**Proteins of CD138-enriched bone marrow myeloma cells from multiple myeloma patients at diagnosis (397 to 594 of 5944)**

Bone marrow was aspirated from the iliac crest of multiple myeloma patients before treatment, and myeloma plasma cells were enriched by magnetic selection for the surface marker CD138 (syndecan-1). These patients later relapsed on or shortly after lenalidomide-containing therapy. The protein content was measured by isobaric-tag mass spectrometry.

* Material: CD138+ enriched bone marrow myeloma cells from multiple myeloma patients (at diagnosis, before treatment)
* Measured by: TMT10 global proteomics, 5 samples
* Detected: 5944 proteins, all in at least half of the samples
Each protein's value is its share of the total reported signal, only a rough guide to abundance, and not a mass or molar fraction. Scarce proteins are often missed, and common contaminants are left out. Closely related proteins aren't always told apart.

{"rank": 397, "gene": "PUF60", "accession": "Q9UHX1", "name": "Poly(U)-binding-splicing factor PUF60", "amount (%)": 0.051}
{"rank": 398, "gene": "DNAJC3", "accession": "Q13217", "name": "DnaJ homolog subfamily C member 3", "amount (%)": 0.051}
{"rank": 399, "gene": "RPS19", "accession": "P39019", "name": "Small ribosomal subunit protein eS19", "amount (%)": 0.051}
{"rank": 400, "gene": "GARS1", "accession": "P41250", "name": "Glycine--tRNA ligase", "amount (%)": 0.05}
{"rank": 401, "gene": "SHMT2", "accession": "P34897", "name": "Serine hydroxymethyltransferase, mitochondrial", "amount (%)": 0.05}
{"rank": 402, "gene": "SON", "accession": "P18583", "name": "Protein SON", "amount (%)": 0.05}
{"rank": 403, "gene": "TARS1", "accession": "P26639", "name": "Threonine--tRNA ligase 1, cytoplasmic", "amount (%)": 0.05}
{"rank": 404, "gene": "PSMA4", "accession": "P25789", "name": "Proteasome subunit alpha type-4", "amount (%)": 0.05}
{"rank": 405, "gene": "ETFA", "accession": "P13804", "name": "Electron transfer flavoprotein subunit alpha, mitochondrial", "amount (%)": 0.05}
{"rank": 406, "gene": "CACYBP", "accession": "Q9HB71", "name": "Calcyclin-binding protein", "amount (%)": 0.05}
{"rank": 407, "gene": "PRRC2C", "accession": "Q9Y520", "name": "Protein PRRC2C", "amount (%)": 0.05}
{"rank": 408, "gene": "LUC7L2/FMC1", "accession": "Q9Y383", "name": "Putative RNA-binding protein Luc7-like 2", "amount (%)": 0.05}
{"rank": 409, "gene": "CPT2", "accession": "P23786", "name": "Carnitine O-palmitoyltransferase 2, mitochondrial", "amount (%)": 0.05}
{"rank": 410, "gene": "NPEPPS/NPEPPSL1", "accession": "P55786", "name": "Puromycin-sensitive aminopeptidase", "amount (%)": 0.05}
{"rank": 411, "gene": "AKR1A1", "accession": "P14550", "name": "Aldo-keto reductase family 1 member A1", "amount (%)": 0.05}
{"rank": 412, "gene": "USP5", "accession": "P45974", "name": "Ubiquitin carboxyl-terminal hydrolase 5", "amount (%)": 0.05}
{"rank": 413, "gene": "FKBP4", "accession": "Q02790", "name": "Peptidyl-prolyl cis-trans isomerase FKBP4", "amount (%)": 0.05}
{"rank": 414, "gene": "TAGLN2/TAGLN3", "accession": "P37802", "name": "Transgelin-2", "amount (%)": 0.049}
{"rank": 415, "gene": "PTBP1", "accession": "P26599", "name": "Polypyrimidine tract-binding protein 1", "amount (%)": 0.049}
{"rank": 416, "gene": "EIF3L", "accession": "Q9Y262", "name": "Eukaryotic translation initiation factor 3 subunit L", "amount (%)": 0.049}
{"rank": 417, "gene": "RPL26", "accession": "P61254", "name": "Large ribosomal subunit protein uL24", "amount (%)": 0.049}
{"rank": 418, "gene": "PSMC1", "accession": "P62191", "name": "26S proteasome regulatory subunit 4", "amount (%)": 0.049}
{"rank": 419, "gene": "VDAC1", "accession": "P21796", "name": "Non-selective voltage-gated ion channel VDAC1", "amount (%)": 0.049}
{"rank": 420, "gene": "HSDL2", "accession": "Q6YN16", "name": "Hydroxysteroid dehydrogenase-like protein 2", "amount (%)": 0.049}
{"rank": 421, "gene": "PDHB", "accession": "P11177", "name": "Pyruvate dehydrogenase E1 component subunit beta, mitochondrial", "amount (%)": 0.049}
{"rank": 422, "gene": "KIF5B/KIF5C", "accession": "P33176", "name": "Kinesin-1 heavy chain", "amount (%)": 0.049}
{"rank": 423, "gene": "COPB1", "accession": "P53618", "name": "Coatomer subunit beta", "amount (%)": 0.049}
{"rank": 424, "gene": "RPS7", "accession": "P62081", "name": "Small ribosomal subunit protein eS7", "amount (%)": 0.049}
{"rank": 425, "gene": "RUVBL2", "accession": "Q9Y230", "name": "RuvB-like 2", "amount (%)": 0.049}
{"rank": 426, "gene": "AP3B1/AP3B2", "accession": "O00203", "name": "AP-3 complex subunit beta-1", "amount (%)": 0.049}
{"rank": 427, "gene": "NOP58", "accession": "Q9Y2X3", "name": "Nucleolar protein 58", "amount (%)": 0.048}
{"rank": 428, "gene": "ATP1A1/ATP1A2/ATP1A4/…", "accession": "P05023", "name": "Sodium/potassium-transporting ATPase subunit alpha-1", "amount (%)": 0.048}
{"rank": 429, "gene": "DBI", "accession": "P07108", "name": "Acyl-CoA-binding protein", "amount (%)": 0.048}
{"rank": 430, "gene": "PSMD11", "accession": "O00231", "name": "26S proteasome non-ATPase regulatory subunit 11", "amount (%)": 0.048}
{"rank": 431, "gene": "DNAJB11", "accession": "Q9UBS4", "name": "DnaJ homolog subfamily B member 11", "amount (%)": 0.048}
{"rank": 432, "gene": "HMGB2", "accession": "P26583", "name": "High mobility group protein B2", "amount (%)": 0.048}
{"rank": 433, "gene": "CYCS", "accession": "P99999", "name": "Cytochrome c", "amount (%)": 0.048}
{"rank": 434, "gene": "RBBP7", "accession": "Q16576", "name": "Histone-binding protein RBBP7", "amount (%)": 0.048}
{"rank": 435, "gene": "DLD", "accession": "P09622", "name": "Dihydrolipoyl dehydrogenase, mitochondrial", "amount (%)": 0.048}
{"rank": 436, "gene": "ZYX", "accession": "Q15942", "name": "Zyxin", "amount (%)": 0.048}
{"rank": 437, "gene": "PRDX5", "accession": "P30044", "name": "Peroxiredoxin-5, mitochondrial", "amount (%)": 0.048}
{"rank": 438, "gene": "NUDC", "accession": "Q9Y266", "name": "Nuclear migration protein nudC", "amount (%)": 0.048}
{"rank": 439, "gene": "ATIC", "accession": "P31939", "name": "Bifunctional purine biosynthesis protein ATIC", "amount (%)": 0.048}
{"rank": 440, "gene": "DOCK2", "accession": "Q92608", "name": "Dedicator of cytokinesis protein 2", "amount (%)": 0.048}
{"rank": 441, "gene": "PDHA1/PDHA2", "accession": "P08559", "name": "Pyruvate dehydrogenase E1 component subunit alpha, somatic form, mitochondrial", "amount (%)": 0.048}
{"rank": 442, "gene": "MYO18A", "accession": "Q92614", "name": "Unconventional myosin-XVIIIa", "amount (%)": 0.048}
{"rank": 443, "gene": "ACTR3/ACTR3B/ACTR3C", "accession": "P61158", "name": "Actin-related protein 3", "amount (%)": 0.048}
{"rank": 444, "gene": "PSMD3", "accession": "O43242", "name": "26S proteasome non-ATPase regulatory subunit 3", "amount (%)": 0.048}
{"rank": 445, "gene": "IDH1", "accession": "O75874", "name": "Isocitrate dehydrogenase [NADP] cytoplasmic", "amount (%)": 0.047}
{"rank": 446, "gene": "RAB11B/RAB11A", "accession": "Q15907", "name": "Ras-related protein Rab-11B", "amount (%)": 0.047}
{"rank": 447, "gene": "GLOD4", "accession": "Q9HC38", "name": "Glyoxalase domain-containing protein 4", "amount (%)": 0.047}
{"rank": 448, "gene": "RPL7A", "accession": "P62424", "name": "Large ribosomal subunit protein eL8", "amount (%)": 0.047}
{"rank": 449, "gene": "CA1", "accession": "P00915", "name": "Carbonic anhydrase 1", "amount (%)": 0.047}
{"rank": 450, "gene": "AP1B1", "accession": "Q10567", "name": "AP-1 complex subunit beta-1", "amount (%)": 0.047}
{"rank": 451, "gene": "RPL35A", "accession": "P18077", "name": "Large ribosomal subunit protein eL33", "amount (%)": 0.047}
{"rank": 452, "gene": "SART3", "accession": "Q15020", "name": "Spliceosome associated factor 3, U4/U6 recycling protein", "amount (%)": 0.047}
{"rank": 453, "gene": "DLAT", "accession": "P10515", "name": "Dihydrolipoyllysine-residue acetyltransferase component of pyruvate dehydrogenase complex, mitochondrial", "amount (%)": 0.047}
{"rank": 454, "gene": "MAPRE1", "accession": "Q15691", "name": "Microtubule-associated protein RP/EB family member 1", "amount (%)": 0.047}
{"rank": 455, "gene": "SNRPD2", "accession": "P62316", "name": "Small nuclear ribonucleoprotein Sm D2", "amount (%)": 0.047}
{"rank": 456, "gene": "FBL", "accession": "P22087", "name": "rRNA 2'-O-methyltransferase fibrillarin", "amount (%)": 0.047}
{"rank": 457, "gene": "CCAR2", "accession": "Q8N163", "name": "Cell cycle and apoptosis regulator protein 2", "amount (%)": 0.047}
{"rank": 458, "gene": "SDHB", "accession": "P21912", "name": "Succinate dehydrogenase [ubiquinone] iron-sulfur subunit, mitochondrial", "amount (%)": 0.047}
{"rank": 459, "gene": "MNDA", "accession": "P41218", "name": "Myeloid cell nuclear differentiation antigen", "amount (%)": 0.046}
{"rank": 460, "gene": "HNRNPF", "accession": "P52597", "name": "Heterogeneous nuclear ribonucleoprotein F", "amount (%)": 0.046}
{"rank": 461, "gene": "HMGCL/HMGCLL1", "accession": "P35914", "name": "Hydroxymethylglutaryl-CoA lyase, mitochondrial", "amount (%)": 0.046}
{"rank": 462, "gene": "TMEM214", "accession": "Q6NUQ4", "name": "Transmembrane protein 214", "amount (%)": 0.046}
{"rank": 463, "gene": "PML", "accession": "P29590", "name": "Protein PML", "amount (%)": 0.046}
{"rank": 464, "gene": "RPL23", "accession": "P62829", "name": "Large ribosomal subunit protein uL14", "amount (%)": 0.046}
{"rank": 465, "gene": "PDS5A", "accession": "Q29RF7", "name": "Sister chromatid cohesion protein PDS5 homolog A", "amount (%)": 0.046}
{"rank": 466, "gene": "FH", "accession": "P07954", "name": "Fumarate hydratase, mitochondrial", "amount (%)": 0.046}
{"rank": 467, "gene": "DDX21", "accession": "Q9NR30", "name": "Nucleolar RNA helicase 2", "amount (%)": 0.046}
{"rank": 468, "gene": "ERP44", "accession": "Q9BS26", "name": "Endoplasmic reticulum resident protein 44", "amount (%)": 0.046}
{"rank": 469, "gene": "RPL12", "accession": "P30050", "name": "Large ribosomal subunit protein uL11", "amount (%)": 0.046}
{"rank": 470, "gene": "LARP1", "accession": "Q6PKG0", "name": "La-related protein 1", "amount (%)": 0.046}
{"rank": 471, "gene": "RPL10/RPL10L", "accession": "P27635", "name": "Large ribosomal subunit protein uL16", "amount (%)": 0.045}
{"rank": 472, "gene": "CNDP2", "accession": "Q96KP4", "name": "Cytosolic non-specific dipeptidase", "amount (%)": 0.045}
{"rank": 473, "gene": "PDS5B", "accession": "Q9NTI5", "name": "Sister chromatid cohesion protein PDS5 homolog B", "amount (%)": 0.045}
{"rank": 474, "gene": "HCFC1", "accession": "P51610", "name": "Host cell factor 1", "amount (%)": 0.045}
{"rank": 475, "gene": "NOLC1", "accession": "Q14978", "name": "Nucleolar and coiled-body phosphoprotein 1", "amount (%)": 0.045}
{"rank": 476, "gene": "LMAN1", "accession": "P49257", "name": "Protein ERGIC-53", "amount (%)": 0.045}
{"rank": 477, "gene": "CS", "accession": "O75390", "name": "Citrate synthase, mitochondrial", "amount (%)": 0.045}
{"rank": 478, "gene": "PCK2", "accession": "Q16822", "name": "Phosphoenolpyruvate carboxykinase [GTP], mitochondrial", "amount (%)": 0.045}
{"rank": 479, "gene": "NAA15/NAA16", "accession": "Q9BXJ9", "name": "N-alpha-acetyltransferase 15, NatA auxiliary subunit", "amount (%)": 0.045}
{"rank": 480, "gene": "AP2A1", "accession": "O95782", "name": "AP-2 complex subunit alpha-1", "amount (%)": 0.045}
{"rank": 481, "gene": "CAPRIN1", "accession": "Q14444", "name": "Caprin-1", "amount (%)": 0.045}
{"rank": 482, "gene": "KPNB1", "accession": "Q14974", "name": "Importin subunit beta-1", "amount (%)": 0.045}
{"rank": 483, "gene": "MPO", "accession": "P05164", "name": "Myeloperoxidase", "amount (%)": 0.045}
{"rank": 484, "gene": "HNRNPA1/HNRNPA1L2", "accession": "P09651", "name": "Heterogeneous nuclear ribonucleoprotein A1", "amount (%)": 0.045}
{"rank": 485, "gene": "RAC2", "accession": "P15153", "name": "Ras-related C3 botulinum toxin substrate 2", "amount (%)": 0.045}
{"rank": 486, "gene": "H1-10", "accession": "Q92522", "name": "Histone H1.10", "amount (%)": 0.045}
{"rank": 487, "gene": "SAMHD1", "accession": "Q9Y3Z3", "name": "Deoxynucleoside triphosphate triphosphohydrolase SAMHD1", "amount (%)": 0.044}
{"rank": 488, "gene": "IDH3B", "accession": "O43837", "name": "Isocitrate dehydrogenase [NAD] subunit beta, mitochondrial", "amount (%)": 0.044}
{"rank": 489, "gene": "PAICS", "accession": "P22234", "name": "Bifunctional phosphoribosylaminoimidazole carboxylase/phosphoribosylaminoimidazole succinocarboxamide synthetase", "amount (%)": 0.044}
{"rank": 490, "gene": "AKAP9", "accession": "Q99996", "name": "A-kinase anchor protein 9", "amount (%)": 0.044}
{"rank": 491, "gene": "MIF", "accession": "P14174", "name": "Macrophage migration inhibitory factor", "amount (%)": 0.044}
{"rank": 492, "gene": "OPA1", "accession": "O60313", "name": "Dynamin-like GTPase OPA1, mitochondrial", "amount (%)": 0.044}
{"rank": 493, "gene": "PRPF6", "accession": "O94906", "name": "Pre-mRNA-processing factor 6", "amount (%)": 0.044}
{"rank": 494, "gene": "USP14", "accession": "P54578", "name": "Ubiquitin carboxyl-terminal hydrolase 14", "amount (%)": 0.044}
{"rank": 495, "gene": "WDR1", "accession": "O75083", "name": "WD repeat-containing protein 1", "amount (%)": 0.044}
{"rank": 496, "gene": "ATP5PF", "accession": "P18859", "name": "ATP synthase peripheral stalk subunit F6, mitochondrial", "amount (%)": 0.044}
{"rank": 497, "gene": "DNM1L", "accession": "O00429", "name": "Dynamin-1-like protein", "amount (%)": 0.044}
{"rank": 498, "gene": "PSMD6", "accession": "Q15008", "name": "26S proteasome non-ATPase regulatory subunit 6", "amount (%)": 0.044}
{"rank": 499, "gene": "VAV1", "accession": "P15498", "name": "Proto-oncogene vav", "amount (%)": 0.044}
{"rank": 500, "gene": "DNM2/DNM3", "accession": "P50570", "name": "Dynamin-2", "amount (%)": 0.044}
{"rank": 501, "gene": "SRPRB", "accession": "Q9Y5M8", "name": "Signal recognition particle receptor subunit beta", "amount (%)": 0.044}
{"rank": 502, "gene": "UPF1", "accession": "Q92900", "name": "Regulator of nonsense transcripts 1", "amount (%)": 0.044}
{"rank": 503, "gene": "TCERG1", "accession": "O14776", "name": "Transcription elongation regulator 1", "amount (%)": 0.044}
{"rank": 504, "gene": "PITRM1", "accession": "Q5JRX3", "name": "Presequence protease, mitochondrial", "amount (%)": 0.044}
{"rank": 505, "gene": "C4A", "accession": "P0C0L4", "name": "Complement C4-A", "amount (%)": 0.044}
{"rank": 506, "gene": "LSP1", "accession": "P33241", "name": "Lymphocyte-specific protein 1", "amount (%)": 0.043}
{"rank": 507, "gene": "ANK1", "accession": "P16157", "name": "Ankyrin-1", "amount (%)": 0.043}
{"rank": 508, "gene": "SRSF3", "accession": "P84103", "name": "Serine/arginine-rich splicing factor 3", "amount (%)": 0.043}
{"rank": 509, "gene": "S100A4", "accession": "P26447", "name": "Protein S100-A4", "amount (%)": 0.043}
{"rank": 510, "gene": "SEC23B", "accession": "Q15437", "name": "Protein transport protein Sec23B", "amount (%)": 0.043}
{"rank": 511, "gene": "CD2AP", "accession": "Q9Y5K6", "name": "CD2-associated protein", "amount (%)": 0.043}
{"rank": 512, "gene": "THRAP3", "accession": "Q9Y2W1", "name": "Thyroid hormone receptor-associated protein 3", "amount (%)": 0.043}
{"rank": 513, "gene": "HSD17B4", "accession": "P51659", "name": "Peroxisomal multifunctional enzyme type 2", "amount (%)": 0.043}
{"rank": 514, "gene": "STT3A", "accession": "P46977", "name": "Dolichyl-diphosphooligosaccharide--protein glycosyltransferase subunit STT3A", "amount (%)": 0.043}
{"rank": 515, "gene": "IGF2R", "accession": "P11717", "name": "Cation-independent mannose-6-phosphate receptor", "amount (%)": 0.043}
{"rank": 516, "gene": "PFKL", "accession": "P17858", "name": "ATP-dependent 6-phosphofructokinase, liver type", "amount (%)": 0.043}
{"rank": 517, "gene": "MARCKS", "accession": "P29966", "name": "Myristoylated alanine-rich C-kinase substrate", "amount (%)": 0.043}
{"rank": 518, "gene": "TNPO1", "accession": "Q92973", "name": "Transportin-1", "amount (%)": 0.043}
{"rank": 519, "gene": "TF", "accession": "P02787", "name": "Serotransferrin", "amount (%)": 0.043}
{"rank": 520, "gene": "HEXB", "accession": "P07686", "name": "Beta-hexosaminidase subunit beta", "amount (%)": 0.043}
{"rank": 521, "gene": "TBL2", "accession": "Q9Y4P3", "name": "Transducin beta-like protein 2", "amount (%)": 0.043}
{"rank": 522, "gene": "ALDH18A1", "accession": "P54886", "name": "Delta-1-pyrroline-5-carboxylate synthase", "amount (%)": 0.043}
{"rank": 523, "gene": "FKBP5", "accession": "Q13451", "name": "Peptidyl-prolyl cis-trans isomerase FKBP5", "amount (%)": 0.043}
{"rank": 524, "gene": "DPP7", "accession": "Q9UHL4", "name": "Dipeptidyl peptidase 2", "amount (%)": 0.043}
{"rank": 525, "gene": "PGM3", "accession": "O95394", "name": "Phosphoacetylglucosamine mutase", "amount (%)": 0.043}
{"rank": 526, "gene": "SRRM2", "accession": "Q9UQ35", "name": "Serine/arginine repetitive matrix protein 2", "amount (%)": 0.043}
{"rank": 527, "gene": "MZB1", "accession": "Q8WU39", "name": "Marginal zone B- and B1-cell-specific protein", "amount (%)": 0.043}
{"rank": 528, "gene": "STRBP", "accession": "Q96SI9", "name": "Spermatid perinuclear RNA-binding protein", "amount (%)": 0.043}
{"rank": 529, "gene": "TPM4/CCDC57", "accession": "P67936", "name": "Tropomyosin alpha-4 chain", "amount (%)": 0.043}
{"rank": 530, "gene": "TPT1/TPT1P8", "accession": "P13693", "name": "Translationally-controlled tumor protein", "amount (%)": 0.043}
{"rank": 531, "gene": "EIF3G", "accession": "O75821", "name": "Eukaryotic translation initiation factor 3 subunit G", "amount (%)": 0.043}
{"rank": 532, "gene": "SYMPK", "accession": "Q92797", "name": "Symplekin", "amount (%)": 0.043}
{"rank": 533, "gene": "SRP54", "accession": "P61011", "name": "Signal recognition particle subunit SRP54", "amount (%)": 0.043}
{"rank": 534, "gene": "GPD2", "accession": "P43304", "name": "Glycerol-3-phosphate dehydrogenase, mitochondrial", "amount (%)": 0.043}
{"rank": 535, "gene": "PSMC5", "accession": "P62195", "name": "26S proteasome regulatory subunit 8", "amount (%)": 0.043}
{"rank": 536, "gene": "DOCK8/DOCK6", "accession": "Q8NF50", "name": "Dedicator of cytokinesis protein 8", "amount (%)": 0.043}
{"rank": 537, "gene": "MARS1", "accession": "P56192", "name": "Methionine--tRNA ligase, cytoplasmic", "amount (%)": 0.042}
{"rank": 538, "gene": "TMPO", "accession": "P42166", "name": "Lamina-associated polypeptide 2, isoform alpha", "amount (%)": 0.042}
{"rank": 539, "gene": "SBDS", "accession": "Q9Y3A5", "name": "Ribosome maturation protein SBDS", "amount (%)": 0.042}
{"rank": 540, "gene": "MCM6", "accession": "Q14566", "name": "DNA replication licensing factor MCM6", "amount (%)": 0.042}
{"rank": 541, "gene": "FLNB", "accession": "O75369", "name": "Filamin-B", "amount (%)": 0.042}
{"rank": 542, "gene": "TPM1", "accession": "P09493", "name": "Tropomyosin alpha-1 chain", "amount (%)": 0.042}
{"rank": 543, "gene": "MYCBP2", "accession": "O75592", "name": "E3 ubiquitin-protein ligase MYCBP2", "amount (%)": 0.042}
{"rank": 544, "gene": "CTSD", "accession": "P07339", "name": "Cathepsin D", "amount (%)": 0.042}
{"rank": 545, "gene": "MYL12A/MYL12B", "accession": "P19105", "name": "Myosin regulatory light chain 12A", "amount (%)": 0.042}
{"rank": 546, "gene": "EIF3B", "accession": "P55884", "name": "Eukaryotic translation initiation factor 3 subunit B", "amount (%)": 0.042}
{"rank": 547, "gene": "MANF", "accession": "P55145", "name": "Mesencephalic astrocyte-derived neurotrophic factor", "amount (%)": 0.042}
{"rank": 548, "gene": "PPP1R12A", "accession": "O14974", "name": "Protein phosphatase 1 regulatory subunit 12A", "amount (%)": 0.042}
{"rank": 549, "gene": "KIF13B", "accession": "Q9NQT8", "name": "Kinesin-like protein KIF13B", "amount (%)": 0.042}
{"rank": 550, "gene": "GMPS", "accession": "P49915", "name": "GMP synthase [glutamine-hydrolyzing]", "amount (%)": 0.042}
{"rank": 551, "gene": "HNRNPH1", "accession": "P31943", "name": "Heterogeneous nuclear ribonucleoprotein H", "amount (%)": 0.042}
{"rank": 552, "gene": "AK3", "accession": "Q9UIJ7", "name": "GTP:AMP phosphotransferase AK3, mitochondrial", "amount (%)": 0.042}
{"rank": 553, "gene": "DCXR", "accession": "Q7Z4W1", "name": "L-xylulose reductase", "amount (%)": 0.042}
{"rank": 554, "gene": "CYBB", "accession": "P04839", "name": "NADPH oxidase 2", "amount (%)": 0.042}
{"rank": 555, "gene": "RHOA", "accession": "P61586", "name": "Transforming protein RhoA", "amount (%)": 0.042}
{"rank": 556, "gene": "RPS15A", "accession": "P62244", "name": "Small ribosomal subunit protein uS8", "amount (%)": 0.042}
{"rank": 557, "gene": "SOD1", "accession": "P00441", "name": "Superoxide dismutase [Cu-Zn]", "amount (%)": 0.042}
{"rank": 558, "gene": "ATP6V1E1/ATP6V1E2", "accession": "P36543", "name": "V-type proton ATPase subunit E 1", "amount (%)": 0.042}
{"rank": 559, "gene": "TYMP", "accession": "P19971", "name": "Thymidine phosphorylase", "amount (%)": 0.042}
{"rank": 560, "gene": "STXBP2", "accession": "Q15833", "name": "Syntaxin-binding protein 2", "amount (%)": 0.042}
{"rank": 561, "gene": "CAPN2", "accession": "P17655", "name": "Calpain-2 catalytic subunit", "amount (%)": 0.041}
{"rank": 562, "gene": "SMARCA5", "accession": "O60264", "name": "SWI/SNF-related matrix-associated actin-dependent regulator of chromatin subfamily A member 5", "amount (%)": 0.041}
{"rank": 563, "gene": "ACAD9", "accession": "Q9H845", "name": "Complex I assembly factor ACAD9, mitochondrial", "amount (%)": 0.041}
{"rank": 564, "gene": "RPL11", "accession": "P62913", "name": "Large ribosomal subunit protein uL5", "amount (%)": 0.041}
{"rank": 565, "gene": "RPL24", "accession": "P83731", "name": "Large ribosomal subunit protein eL24", "amount (%)": 0.041}
{"rank": 566, "gene": "IDH3A", "accession": "P50213", "name": "Isocitrate dehydrogenase [NAD] subunit alpha, mitochondrial", "amount (%)": 0.041}
{"rank": 567, "gene": "ITGB3", "accession": "P05106", "name": "Integrin beta-3", "amount (%)": 0.041}
{"rank": 568, "gene": "PTGES3", "accession": "Q15185", "name": "Prostaglandin E synthase 3", "amount (%)": 0.041}
{"rank": 569, "gene": "RANBP1/PKIB", "accession": "P43487", "name": "Ran-specific GTPase-activating protein", "amount (%)": 0.041}
{"rank": 570, "gene": "ELMO1", "accession": "Q92556", "name": "Engulfment and cell motility protein 1", "amount (%)": 0.041}
{"rank": 571, "gene": "RPL21", "accession": "P46778", "name": "Large ribosomal subunit protein eL21", "amount (%)": 0.041}
{"rank": 572, "gene": "HSD17B10", "accession": "Q99714", "name": "3-hydroxyacyl-CoA dehydrogenase type-2", "amount (%)": 0.041}
{"rank": 573, "gene": "OAS2", "accession": "P29728", "name": "2'-5'-oligoadenylate synthase 2", "amount (%)": 0.041}
{"rank": 574, "gene": "RPS18", "accession": "P62269", "name": "Small ribosomal subunit protein uS13", "amount (%)": 0.041}
{"rank": 575, "gene": "CNOT1", "accession": "A5YKK6", "name": "CCR4-NOT transcription complex subunit 1", "amount (%)": 0.041}
{"rank": 576, "gene": "SEC24D", "accession": "O94855", "name": "Protein transport protein Sec24D", "amount (%)": 0.041}
{"rank": 577, "gene": "SPCS2", "accession": "Q15005", "name": "Signal peptidase complex subunit 2", "amount (%)": 0.04}
{"rank": 578, "gene": "RPL17", "accession": "P18621", "name": "Large ribosomal subunit protein uL22", "amount (%)": 0.04}
{"rank": 579, "gene": "ADK", "accession": "P55263", "name": "Adenosine kinase", "amount (%)": 0.04}
{"rank": 580, "gene": "CORO7/PAM16", "accession": "P57737", "name": "Coronin-7", "amount (%)": 0.04}
{"rank": 581, "gene": "HSPH1", "accession": "Q92598", "name": "Heat shock protein 105 kDa", "amount (%)": 0.04}
{"rank": 582, "gene": "HSPE1", "accession": "P61604", "name": "10 kDa heat shock protein, mitochondrial", "amount (%)": 0.04}
{"rank": 583, "gene": "SNX2", "accession": "O60749", "name": "Sorting nexin-2", "amount (%)": 0.04}
{"rank": 584, "gene": "IMPDH2", "accession": "P12268", "name": "Inosine-5'-monophosphate dehydrogenase 2", "amount (%)": 0.04}
{"rank": 585, "gene": "XPO1", "accession": "O14980", "name": "Exportin-1", "amount (%)": 0.04}
{"rank": 586, "gene": "RPS10-NUDT3", "accession": "S4R435", "name": "Small ribosomal subunit protein eS10", "amount (%)": 0.04}
{"rank": 587, "gene": "FGB", "accession": "P02675", "name": "Fibrinogen beta chain", "amount (%)": 0.04}
{"rank": 588, "gene": "SEC62", "accession": "Q99442", "name": "Translocation protein SEC62", "amount (%)": 0.04}
{"rank": 589, "gene": "NPC2", "accession": "P61916", "name": "NPC intracellular cholesterol transporter 2", "amount (%)": 0.04}
{"rank": 590, "gene": "FUBP3", "accession": "Q96I24", "name": "Far upstream element-binding protein 3", "amount (%)": 0.04}
{"rank": 591, "gene": "SPCS3", "accession": "P61009", "name": "Signal peptidase complex subunit 3", "amount (%)": 0.04}
{"rank": 592, "gene": "FGG", "accession": "P02679", "name": "Fibrinogen gamma chain", "amount (%)": 0.04}
{"rank": 593, "gene": "DBNL", "accession": "Q9UJU6", "name": "Drebrin-like protein", "amount (%)": 0.04}
{"rank": 594, "gene": "ATP2A3", "accession": "Q93084", "name": "Sarcoplasmic/endoplasmic reticulum calcium ATPase 3", "amount (%)": 0.04}